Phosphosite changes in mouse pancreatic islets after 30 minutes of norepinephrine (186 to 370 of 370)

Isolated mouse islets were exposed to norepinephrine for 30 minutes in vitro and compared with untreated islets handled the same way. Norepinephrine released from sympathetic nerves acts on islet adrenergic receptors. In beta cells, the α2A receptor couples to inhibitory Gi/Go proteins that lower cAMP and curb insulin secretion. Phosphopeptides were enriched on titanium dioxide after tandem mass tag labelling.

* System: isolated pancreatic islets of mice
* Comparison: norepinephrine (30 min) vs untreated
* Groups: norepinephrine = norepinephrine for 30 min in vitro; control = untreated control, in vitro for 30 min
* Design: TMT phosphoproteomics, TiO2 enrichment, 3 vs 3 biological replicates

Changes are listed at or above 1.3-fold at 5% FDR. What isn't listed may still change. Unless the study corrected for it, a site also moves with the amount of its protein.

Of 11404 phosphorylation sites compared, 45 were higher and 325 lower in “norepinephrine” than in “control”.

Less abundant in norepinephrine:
* Dop1b S678 (Protein DOP1B) [Q3UHQ6]: 1.5x
* Rps6 S242 (Small ribosomal subunit protein eS6) [P62754]: 1.5x
* Bcr S697 (Breakpoint cluster region protein) [Q6PAJ1]: 1.5x
* Ift43 S14 (Intraflagellar transport protein 43 homolog) [Q9DA69]: 1.5x
* Aff4 S831 (AF4/FMR2 family member 4) [Q9ESC8]: 1.5x
* Mtcl3 S501 (Microtubule cross-linking factor 3) [Q6NZL0]: 1.5x
* Washc2 S832 (WASH complex subunit 2) [Q6PGL7]: 1.5x
* Map2 S825 (Microtubule-associated protein 2) [P20357]: 1.5x
* Mapre3 S176 (Microtubule-associated protein RP/EB family member 3) [Q6PER3]: 1.5x
* Cdk13 S260 (Cyclin-dependent kinase 13) [Q69ZA1]: 1.5x
* Hspa12b S25 (Heat shock 70 kDa protein 12B) [Q9CZJ2]: 1.5x
* Camsap2 S816 (Calmodulin-regulated spectrin-associated protein 2) [Q8C1B1]: 1.5x
* Atrx S1075 (Transcriptional regulator ATRX) [Q61687]: 1.5x
* Ccdc92 S308 (Coiled-coil domain-containing protein 92) [Q8VDN4]: 1.5x
* Kdm2a S470 (Lysine-specific demethylase 2A) [P59997]: 1.5x
* Ccser1 S462 (Serine-rich coiled-coil domain-containing protein 1) [Q8C0C4]: 1.5x
* Map2 S1545 (Microtubule-associated protein 2) [P20357]: 1.5x
* Atrx S84 (Transcriptional regulator ATRX) [Q61687]: 1.5x
* Znrf2 S75 (E3 ubiquitin-protein ligase ZNRF2) [Q71FD5]: 1.5x
* Nsd3 S585 (Histone-lysine N-methyltransferase NSD3) [Q6P2L6]: 1.5x
* Supt16h S1023 (FACT complex subunit SPT16) [Q920B9]: 1.5x
* Arpp19 S108 (cAMP-regulated phosphoprotein 19) [P56212]: 1.5x
* Fip1l1 S265 (Pre-mRNA 3'-end-processing factor FIP1) [Q9D824]: 1.5x
* Abhd15 T424 (Protein ABHD15) [Q5F2F2]: 1.5x
* Camkk1 S74 (Calcium/calmodulin-dependent protein kinase kinase 1) [Q8VBY2]: 1.5x
* Camsap2 S818 (Calmodulin-regulated spectrin-associated protein 2) [Q8C1B1]: 1.5x
* Eif4ebp2 S65 (Eukaryotic translation initiation factor 4E-binding protein 2) [P70445]: 1.5x
* Svil T1036 (Supervillin) [Q8K4L3]: 1.5x
* Cct2 S260 (T-complex protein 1 subunit beta) [P80314]: 1.5x
* Ensa S109 (Alpha-endosulfine) [P60840]: 1.5x
* Numa1 S2029 (Nuclear mitotic apparatus protein 1) [E9Q7G0]: 1.5x
* Uck2 S254 (Uridine-cytidine kinase 2) [Q99PM9]: 1.5x
* Dennd4c S1321 (DENN domain-containing protein 4C) [A6H8H2]: 1.5x
* Gng12 T8 (Guanine nucleotide-binding protein G(I)/G(S)/G(O) subunit gamma-12) [Q9DAS9]: 1.5x
* Nfatc2 S365 (Nuclear factor of activated T-cells, cytoplasmic 2) [Q60591]: 1.5x
* Gjd2 S293 (Gap junction delta-2 protein) [O54851]: 1.5x
* Clip2 S353 (CAP-Gly domain-containing linker protein 2) [Q9Z0H8]: 1.5x
* Arpp19 S104 (cAMP-regulated phosphoprotein 19) [P56212]: 1.5x
* Hectd1 S1385 (E3 ubiquitin-protein ligase HECTD1) [Q69ZR2]: 1.5x
* Ybx3 S328 (Y-box-binding protein 3) [Q9JKB3]: 1.5x
* Myo9b S1325 (Unconventional myosin-IXb) [Q9QY06]: 1.5x
* Trip12 S154 (E3 ubiquitin-protein ligase TRIP12) [G5E870]: 1.5x
* Prrc2a S454 (Protein PRRC2A) [Q7TSC1]: 1.5x
* Ank3 T1803 (Ankyrin-3) [G5E8K5]: 1.5x
* Pfkl S775 (ATP-dependent 6-phosphofructokinase, liver type) [P12382]: 1.5x
* Acin1 S863 (Apoptotic chromatin condensation inducer in the nucleus) [Q9JIX8]: 1.5x
* Serbp1 S74 (SERPINE1 mRNA-binding protein 1) [Q9CY58]: 1.5x
* Rap1gap2 T574 (Rap1 GTPase-activating protein 2) [Q5SVL6]: 1.5x
* Nsd3 T583 (Histone-lysine N-methyltransferase NSD3) [Q6P2L6]: 1.5x
* Rif1 S1705 (Telomere-associated protein RIF1) [Q6PR54]: 1.4x
* Pdcd4 S317 (Programmed cell death protein 4) [Q61823]: 1.4x
* Ccny S25 (Cyclin-Y) [Q8BGU5]: 1.4x
* Ccdc160 S116 (Coiled-coil domain-containing protein 160) [Q3UYG1]: 1.4x
* Abhd15 S425 (Protein ABHD15) [Q5F2F2]: 1.4x
* Pdap1 S178 (28 kDa heat- and acid-stable phosphoprotein) [Q3UHX2]: 1.4x
* Ctnnb1 S552 (Catenin beta-1) [Q02248]: 1.4x
* Svil S1031 (Supervillin) [Q8K4L3]: 1.4x
* Mecp2 T308 (Methyl-CpG-binding protein 2) [Q9Z2D6]: 1.4x
* Birc6 S3601 (Dual E2 ubiquitin-conjugating enzyme/E3 ubiquitin-protein ligase BIRC6) [O88738]: 1.4x
* Slc4a7 S994 (Sodium bicarbonate cotransporter 3) [Q8BTY2]: 1.4x
* Hltf S342 (Helicase-like transcription factor) [Q6PCN7]: 1.4x
* Cic S2291 (Protein capicua homolog) [Q924A2]: 1.4x
* Phka2 S729 (Phosphorylase b kinase regulatory subunit alpha, liver isoform) [Q8BWJ3]: 1.4x
* Afdn S1275 (Afadin) [Q9QZQ1]: 1.4x
* Birc6 S3606 (Dual E2 ubiquitin-conjugating enzyme/E3 ubiquitin-protein ligase BIRC6) [O88738]: 1.4x
* Tpd52 S175 (Tumor protein D52) [Q62393]: 1.4x
* Pdcd4 S457 (Programmed cell death protein 4) [Q61823]: 1.4x
* Cacna1b S766 (Voltage-dependent N-type calcium channel subunit alpha-1B) [O55017]: 1.4x
* Srp14 S44 (Signal recognition particle 14 kDa protein) [P16254]: 1.4x
* Pds5a S1274 (Sister chromatid cohesion protein PDS5 homolog A) [Q6A026]: 1.4x
* Braf S412 (Serine/threonine-protein kinase B-raf) [P28028]: 1.4x
* Ednra S425 (Endothelin-1 receptor) [Q61614]: 1.4x
* Iqgap2 S16 (Ras GTPase-activating-like protein IQGAP2) [Q3UQ44]: 1.4x
* Ccdc9 S348 (Coiled-coil domain-containing protein 9) [Q8VC31]: 1.4x
* Atp2b2 S1115 (Plasma membrane calcium-transporting ATPase 2) [Q9R0K7]: 1.4x
* Mrtfb S66 (Myocardin-related transcription factor B) [P59759]: 1.4x
* Gprasp1 S881 (G-protein coupled receptor-associated sorting protein 1) [Q5U4C1]: 1.4x
* Map2k4 S78 (Dual specificity mitogen-activated protein kinase kinase 4) [P47809]: 1.4x
* Krt8 S13 (Keratin, type II cytoskeletal 8) [P11679]: 1.4x
* Slain2 S392 (SLAIN motif-containing protein 2) [Q8CI08]: 1.4x
* Mapk8ip3 S603 (C-Jun-amino-terminal kinase-interacting protein 3) [Q9ESN9]: 1.4x
* Phkb S19 (Phosphorylase b kinase regulatory subunit beta) [Q7TSH2]: 1.4x
* Tpd52 S170 (Tumor protein D52) [Q62393]: 1.4x
* Ulk1 S494 (Serine/threonine-protein kinase ULK1) [O70405]: 1.4x
* Carmil1 S1323 (F-actin-uncapping protein LRRC16A) [Q6EDY6]: 1.4x
* Prkaa1 S496 (5'-AMP-activated protein kinase catalytic subunit alpha-1) [Q5EG47]: 1.4x
* Tdrd3 S627 (Tudor domain-containing protein 3) [Q91W18]: 1.4x
* Rpl6 S26 (Large ribosomal subunit protein eL6) [P47911]: 1.4x
* Sphkap S841 (A-kinase anchor protein SPHKAP) [Q6NSW3]: 1.4x
* Mast4 S1776 (Microtubule-associated serine/threonine-protein kinase 4) [Q811L6]: 1.4x
* Nipbl S768 (Nipped-B-like protein) [Q6KCD5]: 1.4x
* Apc S2796 (Adenomatous polyposis coli protein) [Q61315]: 1.4x
* Golga2 S764 (Golgin subfamily A member 2) [Q921M4]: 1.4x
* Cep170 S1150 (Centrosomal protein of 170 kDa) [Q6A065]: 1.4x
* Mecp2 T311 (Methyl-CpG-binding protein 2) [Q9Z2D6]: 1.4x
* Vipr1 S417 and/or S418 (Vasoactive intestinal polypeptide receptor 1) [P97751]: 1.4x
* Crmp1 S8 (Dihydropyrimidinase-related protein 1) [P97427]: 1.4x
* Dock7 S439 (Dedicator of cytokinesis protein 7) [Q8R1A4]: 1.4x
* Sytl4 S55 (Synaptotagmin-like protein 4) [Q9R0Q1]: 1.4x
* Mapk3 T203 (Mitogen-activated protein kinase 3) [Q63844]: 1.4x
* Eml1 S146 (Echinoderm microtubule-associated protein-like 1) [Q05BC3]: 1.4x
* Pex10 S259 (Peroxisome biogenesis factor 10) [B1AUE5]: 1.4x
* Bcr S475 (Breakpoint cluster region protein) [Q6PAJ1]: 1.4x
* Sox6 Y687 and/or Y689 (Transcription factor SOX-6) [P40645]: 1.4x
* Gramd2b S114 (GRAM domain-containing protein 2B) [Q6PEM6]: 1.4x
* Eml1 S147 (Echinoderm microtubule-associated protein-like 1) [Q05BC3]: 1.4x
* Chkb S39 (Choline/ethanolamine kinase) [O55229]: 1.4x
* Washc2 T833 (WASH complex subunit 2) [Q6PGL7]: 1.4x
* Vwa5b2 S732 (von Willebrand factor A domain-containing protein 5B2) [Q3UR50]: 1.4x
* C2cd2l S421 (Phospholipid transfer protein C2CD2L) [Q80X80]: 1.4x
* Supt16h S1026 (FACT complex subunit SPT16) [Q920B9]: 1.4x
* Numa1 S1974 (Nuclear mitotic apparatus protein 1) [E9Q7G0]: 1.4x
* Septin9 S228 (Septin-9) [Q80UG5]: 1.4x
* Rpgrip1l S167 (Protein fantom) [Q8CG73]: 1.4x
* Akt1s1 T247 (Proline-rich AKT1 substrate 1) [Q9D1F4]: 1.4x
* Map1b T1784 (Microtubule-associated protein 1B) [P14873]: 1.4x
* Mre11 S674 (Double-strand break repair protein MRE11) [Q61216]: 1.4x
* Ppip5k2 S1066 (Inositol hexakisphosphate and diphosphoinositol-pentakisphosphate kinase 2) [Q6ZQB6]: 1.4x
* Ctnnb1 T551 (Catenin beta-1) [Q02248]: 1.4x
* Cobll1 S359 (Cordon-bleu protein-like 1) [Q3UMF0]: 1.4x
* Cldn4 S195 (Claudin-4) [O35054]: 1.4x
* Itih2 S597 (Inter-alpha-trypsin inhibitor heavy chain H2) [Q61703]: 1.4x
* Osbpl10 S211 (Oxysterol-binding protein-related protein 10) [S4R1M9]: 1.4x
* Wdr91 S294 (WD repeat-containing protein 91) [Q7TMQ7]: 1.4x
* Iqcb1 S413 (IQ calmodulin-binding motif-containing protein 1) [Q8BP00]: 1.4x
* Ranbp3 T60 (Ran-binding protein 3) [Q9CT10]: 1.4x
* Slain2 S414 (SLAIN motif-containing protein 2) [Q8CI08]: 1.4x
* Zc3h14 S343 (Zinc finger CCCH domain-containing protein 14) [Q8BJ05]: 1.4x
* Sh3pxd2a S721 (SH3 and PX domain-containing protein 2A) [O89032]: 1.4x
* Ehbp1 S659 (EH domain-binding protein 1) [Q69ZW3]: 1.4x
* Ark2n S145 (Protein ARK2N) [Q8BH50]: 1.4x
* Uck2 S257 (Uridine-cytidine kinase 2) [Q99PM9]: 1.4x
* Stx18 S180 (Syntaxin-18) [Q8VDS8]: 1.4x
* Usp24 S1296 (Ubiquitin carboxyl-terminal hydrolase 24) [B1AY13]: 1.4x
* Camkk1 S52 (Calcium/calmodulin-dependent protein kinase kinase 1) [Q8VBY2]: 1.4x
* Gramd1c S281 (Protein Aster-C) [Q8CI52]: 1.4x
* Hivep2 S1544 (Transcription factor HIVEP2) [Q3UHF7]: 1.3x
* Kif21a S855 (Kinesin-like protein KIF21A) [Q9QXL2]: 1.3x
* Reps1 S708 (RalBP1-associated Eps domain-containing protein 1) [O54916]: 1.3x
* Cd44 S742 (CD44 antigen) [P15379]: 1.3x
* Maged1 S264 (Melanoma-associated antigen D1) [Q9QYH6]: 1.3x
* Fbxo38 S624 (F-box only protein 38) [Q8BMI0]: 1.3x
* Mark3 S456 (MAP/microtubule affinity-regulating kinase 3) [Q03141]: 1.3x
* Obi1 S566 (ORC ubiquitin ligase 1) [Q8K2Y0]: 1.3x
* Csdc2 S59 (Cold shock domain-containing protein C2) [Q91YQ3]: 1.3x
* Srrt S21 (Serrate RNA effector molecule homolog) [Q99MR6]: 1.3x
* Clcc1 S433 (Chloride channel CLIC-like protein 1) [Q99LI2]: 1.3x
* Sh3pxd2a S1007 (SH3 and PX domain-containing protein 2A) [O89032]: 1.3x
* Kif1a S937 (Kinesin-like protein KIF1A) [P33173]: 1.3x
* Slbp S111 (Histone RNA hairpin-binding protein) [P97440]: 1.3x
* Sympk S494 (Symplekin) [Q80X82]: 1.3x
* Dock11 S797 (Dedicator of cytokinesis protein 11) [A2AF47]: 1.3x
* Shtn1 S381 (Shootin-1) [Q8K2Q9]: 1.3x
* Slc33a1 S16 (Acetyl-coenzyme A transporter 1) [Q99J27]: 1.3x
* Aff4 T829 (AF4/FMR2 family member 4) [Q9ESC8]: 1.3x
* Mlxipl S505 (Carbohydrate-responsive element-binding protein) [Q99MZ3]: 1.3x
* Map2 S1560 (Microtubule-associated protein 2) [P20357]: 1.3x
* Lrch3 S415 (DISP complex protein LRCH3) [Q8BVU0]: 1.3x
* Stim2 S626 (Stromal interaction molecule 2) [P83093]: 1.3x
* Tmem184b S382 (Transmembrane protein 184B) [Q8BG09]: 1.3x
* Chgb S333 (Secretogranin-1) [P16014]: 1.3x
* Rab3ip S147 (Rab-3A-interacting protein) [Q68EF0]: 1.3x
* Specc1l S888 (Cytospin-A) [Q2KN98]: 1.3x
* Sik2 S358 (Serine/threonine-protein kinase SIK2) [Q8CFH6]: 1.3x
* Kmt2a S530 (Histone-lysine N-methyltransferase 2A) [P55200]: 1.3x
* Ranbp3 S58 (Ran-binding protein 3) [Q9CT10]: 1.3x
* Mink1 S969 (Misshapen-like kinase 1) [Q9JM52]: 1.3x
* Otud3 S306 (OTU domain-containing protein 3) [B1AZ99]: 1.3x
* Pum2 S587 (Pumilio homolog 2) [Q80U58]: 1.3x
* Wdr33 S999 (pre-mRNA 3' end processing protein WDR33) [Q8K4P0]: 1.3x
* Dennd4c S1274 (DENN domain-containing protein 4C) [A6H8H2]: 1.3x
* Pde3b T410 (cGMP-inhibited 3',5'-cyclic phosphodiesterase 3B) [Q61409]: 1.3x
* Ppp1r1a T35 (Protein phosphatase 1 regulatory subunit 1A) [Q9ERT9]: 1.3x
* Eif4ebp1 S64 (Eukaryotic translation initiation factor 4E-binding protein 1) [Q60876]: 1.3x
* Prkaa1 S498 (5'-AMP-activated protein kinase catalytic subunit alpha-1) [Q5EG47]: 1.3x
* Nop2 S59 (28S rRNA (cytosine-C(5))-methyltransferase) [Q922K7]: 1.3x
* Tpd52l2 S180 (Tumor protein D54) [Q9CYZ2]: 1.3x
* Rasd2 S239 (GTP-binding protein Rhes) [P63032]: 1.3x
* Ppp1r12a S507 (Protein phosphatase 1 regulatory subunit 12A) [Q9DBR7]: 1.3x
* Sorbs1 S256 (Sorbin and SH3 domain-containing protein 1) [Q62417]: 1.3x
* Cdk11b S72 (Cyclin-dependent kinase 11B) [P24788]: 1.3x
* Kcnb1 S541 (Potassium voltage-gated channel subfamily B member 1) [Q03717]: 1.3x
* Eif3a S1028 (Eukaryotic translation initiation factor 3 subunit A) [P23116]: 1.3x
* Pde4c S121 (3',5'-cyclic-AMP phosphodiesterase 4C) [Q3UEI1]: 1.3x
* Thrap3 S238 (Thyroid hormone receptor-associated protein 3) [Q569Z6]: 1.3x